## PHACTR4 Phosphatase and actin regulator 4, Gallus gallus [F1N8V3]

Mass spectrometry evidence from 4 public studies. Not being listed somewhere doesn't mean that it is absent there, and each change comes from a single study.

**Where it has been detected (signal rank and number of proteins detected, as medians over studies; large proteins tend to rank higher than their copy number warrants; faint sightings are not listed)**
liver | #1300 of 5300 (1 study)
DT40 cells | #3000 of 6100 (1 study)
midbrain | #3300 of 5800 (1 study)
brain | #4200 of 6300 (1 study)